Title: Whole-body proteome of adult black soldier flies (Hermetia illucens) [1-243 of 2430]

Single adult black soldier flies were lyophilized, ground in liquid nitrogen and processed for label-free bottom-up proteomics. Adults of this species feed little and live mainly on reserves carried over from the larva. The adult body is dominated by flight muscle, cuticle and reproductive tissue.

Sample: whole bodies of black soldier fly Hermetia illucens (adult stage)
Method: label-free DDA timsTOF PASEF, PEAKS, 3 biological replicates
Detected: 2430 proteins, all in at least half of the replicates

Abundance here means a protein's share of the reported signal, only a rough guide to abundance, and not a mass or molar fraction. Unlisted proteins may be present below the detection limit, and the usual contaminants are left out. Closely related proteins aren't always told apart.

XP_037906789.1 (larval serum protein 1 alpha chain-like): 6.4%; XP_037926124.1 (vitellogenin-A1-like): 5.3%; XP_037906174.1 (ATP synthase subunit alpha mitochondrial): 4.1%; XP_037904997.1 (larval serum protein 1 alpha chain-like): 4.1%; XP_037907371.1 (cytochrome b-c1 complex subunit 2 mitochondrial): 3.3%; XP_037926927.1 (general odorant-binding protein 99a-like): 2.9%; XP_037906066.1 (dihydrolipoyl dehydrogenase mitochondrial): 2.2%; XP_037923899.1 (heat shock 70 kDa protein cognate 4): 1.9%; XP_037917219.1 (cytochrome b-c1 complex subunit 7-like): 1.6%; XP_037914811.1 (ATP synthase subunit gamma mitochondrial): 1.4%; XP_037914344.1 (cofilin/actin-depolymerizing factor homolog): 1.4%; XP_037922566.1 (ATP-dependent 6-phosphofructokinase isoform X7): 1.3%; XP_037919174.1 (alanine aminotransferase 1-like): 1.2%; XP_037910808.1 (omega-amidase NIT2-like): 1%; XP_037908491.1 (glutactin-like): 1%; XP_037905492.1 (ATP-citrate synthase isoform X1): 1%; XP_037925507.1 (lamin Dm0-like isoform X1): 0.99%; XP_037926215.1 (prohibitin-2): 0.9%; XP_037925255.1 (succinate--CoA ligase): 0.9%; XP_037923212.1 (putative ATP synthase subunit f mitochondrial): 0.89%; XP_037926876.1 (cytochrome b-c1 complex subunit Rieske mitochondrial-like isoform X1): 0.87%; XP_037919425.1 (histone H4): 0.82%.
XP_037906501.1 (alkaline phosphatase-like): 0.81%; XP_037906875.1 (endocuticle structural protein SgAbd-6-like): 0.79%; XP_037919784.1 (ATP synthase subunit delta mitochondrial): 0.79%; XP_037903460.1 (NADH dehydrogenase [ubiquinone] flavoprotein 2 mitochondrial): 0.73%; XP_037909294.1 (NADH dehydrogenase [ubiquinone] flavoprotein 1 mitochondrial): 0.72%; XP_037910281.1 (60S ribosomal protein L4): 0.69%; XP_037916883.1 (NADH dehydrogenase [ubiquinone] 1 alpha subcomplex subunit 10 mitochondrial): 0.66%; XP_037915234.1 (uncharacterized protein LOC119654142): 0.62%; XP_037927093.1 (probable salivary secreted peptide): 0.61%; XP_037922109.1 (calreticulin): 0.6%; XP_037919849.1 (cytochrome c oxidase subunit 6A mitochondrial): 0.6%; XP_037927143.1 (myosin heavy chain non-muscle isoform X1): 0.59%; XP_037910515.1 (cytoplasmic aconitate hydratase-like): 0.56%; XP_037910482.1 (electron transfer flavoprotein subunit beta): 0.55%; XP_037912833.1 (ferritin heavy polypeptide-like 17): 0.55%; XP_037924097.1 (40S ribosomal protein S3): 0.5%; XP_037915751.1 (40S ribosomal protein S7): 0.49%; XP_037903729.1 (neither inactivation nor afterpotential protein C): 0.48%; XP_037924694.1 (adult cuticle protein 1-like): 0.46%; XP_037920399.1 (T-complex protein 1 subunit beta): 0.45%; XP_037925403.1 (glucose-6-phosphate 1-dehydrogenase isoform X1): 0.45%; XP_037909489.1 (EH domain-containing protein 1): 0.44%.
XP_037919652.1 (enolase-phosphatase E1): 0.44%; XP_037902844.1 (actin-5C): 0.42%; XP_037910153.1 (very long-chain-fatty-acid--CoA ligase bubblegum isoform X2): 0.4%; XP_037910942.1 (tubulin beta chain-like): 0.4%; XP_037902808.1 (uricase): 0.4%; XP_037913796.1 (tubulin beta chain-like): 0.4%; XP_037922703.1 (endocuticle structural glycoprotein SgAbd-2-like): 0.38%; XP_037915915.1 (succinate dehydrogenase cytochrome b560 subunit mitochondrial-like): 0.38%; XP_037903633.1 (proteoglycan 4): 0.37%; XP_037923095.1 (carnitine O-palmitoyltransferase 2 mitochondrial): 0.37%; XP_037903867.1 (serine/threonine-protein phosphatase PP2A 65 kDa regulatory subunit isoform X1): 0.36%; XP_037918810.1 (ATP synthase-coupling factor 6 mitochondrial): 0.36%; XP_037909815.1 (methenyltetrahydrofolate synthase domain-containing protein): 0.36%; XP_037922851.1 (hydroxymethylglutaryl-CoA synthase 1): 0.35%; XP_037922764.1 (uncharacterized protein LOC119658962): 0.35%; XP_037914536.1 (bleomycin hydrolase isoform X2): 0.35%; XP_037924028.1 (protein dj-1beta-like): 0.35%; XP_037910957.1 (calexcitin-2): 0.34%; XP_037910004.1 (filaggrin-2-like): 0.34%; XP_037911090.1 (uncharacterized protein LOC119651531): 0.34%; XP_037919063.1 (multifunctional protein ADE2 isoform X2): 0.34%, found in 2 of 3; XP_037907676.1 (aldo-keto reductase family 1 member B1-like): 0.33%.
XP_037904958.1 (heat shock 70 kDa protein 4L isoform X2): 0.33%; XP_037912764.1 (esterase E4-like): 0.31%; XP_037909521.1 (ubiquitin-40S ribosomal protein S27a): 0.3%; XP_037919416.1 (histone H2A): 0.29%; XP_037923695.1 (neurofilament heavy polypeptide-like): 0.28%; XP_037914141.1 (coronin-6 isoform X1): 0.28%, found in 2 of 3; XP_037918805.1 (40S ribosomal protein S15): 0.27%; XP_037922725.1 (laminin subunit beta-1): 0.27%; XP_037923057.1 (transforming growth factor-beta-induced protein ig-h3): 0.27%; XP_037921517.1 (uncharacterized protein LOC119658293): 0.27%; XP_037916329.1 (dynamin-like 120 kDa protein mitochondrial isoform X3): 0.26%; XP_037919236.1 (proteasome subunit alpha type-7-1): 0.26%; XP_037916512.1 (NADH dehydrogenase [ubiquinone] 1 alpha subcomplex subunit 7): 0.25%; XP_037922243.1 (tropomyosin-1 isoform X1): 0.25%; XP_037917227.1 (40S ribosomal protein S19a): 0.25%; XP_037902427.1 (probable hydroxyacid-oxoacid transhydrogenase mitochondrial): 0.24%; XP_037918628.1 (40S ribosomal protein S16): 0.24%; XP_037926821.1 (probable 3-hydroxyisobutyrate dehydrogenase mitochondrial): 0.23%; XP_037909596.1 (V-type proton ATPase subunit H isoform X2): 0.23%; XP_037911115.1 (inorganic pyrophosphatase): 0.23%; XP_037908613.1 (60S ribosomal protein L28): 0.23%; XP_037916033.1 (NADH dehydrogenase [ubiquinone] 1 alpha subcomplex subunit 6): 0.21%.
XP_037910498.1 (AP-2 complex subunit alpha isoform X2): 0.21%, found in 2 of 3; XP_037917484.1 (spermine oxidase-like): 0.21%; XP_037926617.1 (alanine--tRNA ligase cytoplasmic): 0.21%; XP_037923702.1 (probable elongation factor 1-delta): 0.2%; XP_037918949.1 (lipid storage droplets surface-binding protein 2): 0.2%; XP_037903615.1 (aldehyde dehydrogenase dimeric NADP-preferring isoform X6): 0.19%; XP_037919257.1 (disks large 1 tumor suppressor protein isoform X4): 0.19%; XP_037912143.1 (coiled-coil domain-containing protein 124): 0.18%, found in 2 of 3; XP_037916297.1 (nucleosome assembly protein 1-like 4): 0.18%; XP_037915770.1 (26S proteasome non-ATPase regulatory subunit 11): 0.18%; XP_037920778.1 (glutaryl-CoA dehydrogenase mitochondrial): 0.17%; XP_037922804.1 (NADH dehydrogenase [ubiquinone] 1 alpha subcomplex subunit 2): 0.17%; XP_037908272.1 (collagen alpha-5(IV) chain-like isoform X17): 0.17%, found in 2 of 3; XP_037908238.1 (60S ribosomal protein L26): 0.17%; XP_037909958.1 (coatomer subunit gamma): 0.17%; XP_037922018.1 (importin-5): 0.17%; XP_037915353.1 (mitochondrial 2-oxoglutarate/malate carrier protein): 0.16%; XP_037913303.1 (saccharopine dehydrogenase-like oxidoreductase): 0.16%; XP_037916629.1 (uncharacterized protein LOC119655026): 0.16%; XP_037924032.1 (60S ribosomal protein L15): 0.16%; XP_037915122.1 (MD-2-related lipid-recognition protein-like): 0.16%; XP_037921152.1 (neuroglian isoform X2): 0.16%.
XP_037923678.1 (MICOS complex subunit MIC27): 0.15%; XP_037922489.1 (acyl-coenzyme A thioesterase 9 mitochondrial-like): 0.15%; XP_037925889.1 (protein windbeutel): 0.15%; XP_037916968.1 (nidogen): 0.14%; XP_037909552.1 (26S proteasome non-ATPase regulatory subunit 6): 0.14%; XP_037924580.1 (mitochondrial import inner membrane translocase subunit TIM44): 0.14%; XP_037920366.1 (putative aldehyde dehydrogenase family 7 member A1 homolog): 0.14%; XP_037917021.1 (sarcosine dehydrogenase mitochondrial): 0.14%; XP_037908846.1 (digestive cysteine proteinase 2-like): 0.14%; XP_037926799.1 (farnesol dehydrogenase-like): 0.13%; XP_037918764.1 (uncharacterized protein LOC119656498 isoform X3): 0.13%, found in 2 of 3; XP_037919713.1 (protein starmaker-like): 0.13%; XP_037913646.1 (aldo-keto reductase family 1 member A1): 0.13%; XP_037907856.1 (3-oxoacyl-[acyl-carrier-protein] reductase FabG-like): 0.13%; XP_037911564.1 (uncharacterized protein LOC119651839): 0.13%; XP_037912803.1 (putative pterin-4-alpha-carbinolamine dehydratase): 0.13%; XP_037913963.1 (mucin-12-like): 0.13%; XP_037909635.1 (calnexin isoform X2): 0.13%; XP_037917680.1 ('elongation factor 1-beta''): 0.13%; XP_037920466.1 (xaa-Pro aminopeptidase ApepP isoform X2): 0.13%; XP_037926525.1 (muscle-specific protein 20-like): 0.13%; XP_037905174.1 (vacuolar protein sorting-associated protein 13 isoform X4): 0.12%, found in 2 of 3.
XP_037918627.1 (protein transport protein Sec31A isoform X3): 0.12%, found in 2 of 3; XP_037916083.1 (eukaryotic translation initiation factor 3 subunit B): 0.12%; XP_037923659.1 (mitochondrial glutamate carrier 1-like): 0.12%; XP_037916642.1 (chymotrypsin-1-like): 0.12%; XP_037905030.1 (chitin deacetylase 1): 0.12%; XP_037912698.1 (uncharacterized protein LOC119652562): 0.12%; XP_037920118.1 (transmembrane emp24 domain-containing protein bai isoform X1): 0.12%, found in 2 of 3; XP_037918041.1 (proteasome subunit alpha type-3): 0.12%; XP_037920772.1 (estradiol 17-beta-dehydrogenase 8): 0.11%; XP_037926828.1 (27 kDa hemolymph glycoprotein-like): 0.11%; XP_037925935.1 (mitochondrial import receptor subunit TOM40 homolog 1-like): 0.11%; XP_037910318.1 (uncharacterized protein LOC119651060): 0.11%; XP_037906033.1 (probable glutamate--tRNA ligase mitochondrial isoform X2): 0.11%; XP_037923126.1 (putative odorant-binding protein A10): 0.11%; XP_037924141.1 (peroxidase): 0.11%; XP_037906018.1 (pyrimidodiazepine synthase-like): 0.11%; XP_037907962.1 (mitochondrial carrier homolog 2): 0.1%; XP_037922547.1 (translation initiation factor IF-2): 0.1%; XP_037914431.1 (60S ribosomal protein L36): 0.1%; XP_037915013.1 (protein DEK isoform X2): 0.1%; XP_037912573.1 (annulin): 0.1%; XP_037912788.1 (glucosamine-6-phosphate isomerase isoform X2): 0.099%.
XP_037921741.1 (Golgi reassembly-stacking protein 2): 0.099%; XP_037923446.1 (40S ribosomal protein S27): 0.098%; XP_037921402.1 (uncharacterized protein LOC119658208): 0.097%; XP_037911831.1 (annexin B10-like): 0.097%; XP_037916292.1 (uncharacterized protein LOC119654809): 0.096%; XP_037904174.1 (casein kinase II subunit alpha): 0.095%; XP_037924290.1 (protein takeout-like): 0.094%; XP_037925664.1 (calcium/calmodulin-dependent protein kinase type II alpha chain isoform X15): 0.093%, found in 2 of 3; XP_037921384.1 (uncharacterized protein LOC119658188): 0.093%; XP_037908712.1 (protein piwi): 0.092%; XP_037911350.1 (probable aminopeptidase NPEPL1 isoform X2): 0.092%, found in 2 of 3; XP_037927094.1 (serine--tRNA ligase cytoplasmic): 0.091%; XP_037914421.1 (AP-1 complex subunit beta-1 isoform X2): 0.091%; XP_037924145.1 (tachykinins isoform X1): 0.091%; XP_037906728.1 (thioredoxin mitochondrial): 0.09%; XP_037923722.1 (sex-regulated protein janus-A-like isoform X1): 0.089%, found in 2 of 3; XP_037907553.1 (glutathione S-transferase 1-like): 0.088%; XP_037912614.1 (adhesive plaque matrix protein isoform X4): 0.088%; XP_037914194.1 (maltase A3-like): 0.087%; XP_037914919.1 (muscle LIM protein Mlp84B-like isoform X2): 0.087%; XP_037905157.1 (60S ribosomal protein L27a): 0.086%; XP_037911272.1 (glycine--tRNA ligase): 0.086%.
XP_037919057.1 (amidophosphoribosyltransferase-like): 0.085%; XP_037907449.1 (eukaryotic translation initiation factor 3 subunit I): 0.083%; XP_037915427.1 (fasciclin-2 isoform X5): 0.083%, found in 2 of 3; XP_037904130.1 (serine/threonine-protein phosphatase PP2A): 0.082%; XP_037919547.1 (probable cytochrome P450 4s3): 0.082%; XP_037916599.1 (uncharacterized protein LOC119655003): 0.081%; XP_037919135.1 (alcohol dehydrogenase class-3): 0.078%; XP_037909388.1 (ATP-binding cassette sub-family G member 4): 0.077%; XP_037917976.1 (innexin inx2): 0.077%; XP_037922829.1 (protein transport protein Sec23A isoform X2): 0.076%; XP_037906028.1 (4-hydroxyphenylpyruvate dioxygenase): 0.075%; XP_037917327.1 (V-type proton ATPase subunit F 1): 0.073%; XP_037911070.1 (acylphosphatase-2): 0.073%; XP_037916469.1 (gamma-soluble NSF attachment protein): 0.073%; XP_037926969.1 (putative vitellogenin receptor): 0.073%; XP_037907192.1 (eukaryotic translation initiation factor 3 subunit E): 0.073%; XP_037920374.1 (small ubiquitin-related modifier 3 isoform X2): 0.072%; XP_037918212.1 (general odorant-binding protein 99a-like isoform X3): 0.072%; XP_037913625.1 (V-type proton ATPase 116 kDa subunit a1-like): 0.072%; XP_037925992.1 (transcriptional activator protein Pur-beta isoform X1): 0.07%; XP_037923786.1 (vitellogenin-5): 0.07%; XP_037914212.1 (cysteine desulfurase mitochondrial): 0.07%.
XP_037922925.1 (secernin-2): 0.068%; XP_037918851.1 (dnaJ homolog subfamily A member 1 isoform X2): 0.067%; XP_037922488.1 (poly): 0.067%; XP_037903539.1 (G protein alpha o subunit isoform X2): 0.066%; XP_037910475.1 (3-hydroxyisobutyryl-CoA hydrolase mitochondrial isoform X2): 0.066%, found in 2 of 3; XP_037919782.1 (uncharacterized protein LOC119657098): 0.066%; XP_037927017.1 (uncharacterized protein LOC119661655): 0.065%; XP_037906898.1 (eukaryotic translation initiation factor 4E1 isoform X2): 0.065%; XP_037920651.1 (alcohol dehydrogenase class-3-like isoform X2): 0.064%; XP_037912701.1 (uncharacterized protein LOC119652564 isoform X2): 0.064%, found in 2 of 3; XP_037924544.1 (uncharacterized protein LOC119660196): 0.064%; XP_037906715.1 (spore wall protein 2): 0.064%; XP_037915554.1 (polyadenylate-binding protein isoform X1): 0.064%; XP_037918806.1 (glutamate dehydrogenase mitochondrial isoform X2): 0.063%; XP_037917675.1 (very-long-chain enoyl-CoA reductase): 0.063%; XP_037920907.1: 0.062%; XP_037921479.1 (chitotriosidase-1-like): 0.062%; XP_037910935.1 (probable glucosamine 6-phosphate N-acetyltransferase isoform X2): 0.061%; XP_037912769.1 (cytochrome c oxidase subunit 7A mitochondrial): 0.061%; XP_037917749.1 (glutathione S-transferase 1-like): 0.06%; XP_037919939.1 (lysine--tRNA ligase isoform X2): 0.06%; XP_037909600.1 (alpha-tocopherol transfer protein-like isoform X2): 0.06%.
XP_037913702.1 (major heat shock 70 kDa protein Ba-like): 0.06%; XP_037914142.1 (uncharacterized protein LOC119653537): 0.06%; XP_037925259.1 (uncharacterized protein LOC119660626): 0.059%; XP_037904223.1 (carboxylesterase 5A): 0.059%; XP_037922744.1 (F-actin-capping protein subunit alpha): 0.059%; XP_037906657.1 (pyridoxal kinase): 0.059%; XP_037905919.1 (heat shock protein 27-like): 0.059%, found in 2 of 3; XP_037917728.1 (grpE protein homolog mitochondrial): 0.059%; XP_037906453.1 (probable asparagine synthetase [glutamine-hydrolyzing]): 0.059%; XP_037924057.1 (L-galactose dehydrogenase-like): 0.059%; XP_037906112.1 (glycine-rich cell wall structural protein 1.0-like): 0.058%; XP_037910989.1 (ubiquinone biosynthesis monooxygenase COQ6 mitochondrial): 0.058%; XP_037919413.1 (maestro heat-like repeat-containing protein family member 1): 0.058%; XP_037909974.1 (ectonucleoside triphosphate diphosphohydrolase 5): 0.057%; XP_037916762.1 (putative fatty acyl-CoA reductase CG8306): 0.057%; XP_037908765.1 (importin subunit beta): 0.057%; XP_037925743.1 (apolipophorins): 0.057%; XP_037924031.1 (angiotensin-converting enzyme-like): 0.057%; XP_037905803.1 (39S ribosomal protein L46 mitochondrial): 0.056%; XP_037915731.1 (valine--tRNA ligase isoform X2): 0.055%; XP_037914923.1 (T-complex protein 1 subunit zeta): 0.055%; XP_037907979.1 (serine protease inhibitor 77Ba-like): 0.055%, found in 2 of 3.
XP_037914256.1 (uncharacterized protein LOC119653581 isoform X3): 0.055%.

Mitochondrial respiratory chain subunits rank high, including ATP synthase and cytochrome b-c1 complex subunits, in keeping with flight muscle. Larval serum protein 1-like storage proteins remain among the most abundant. A vitellogenin-like protein is prominent, which points to at least some females among the flies sampled; their sex was not reported.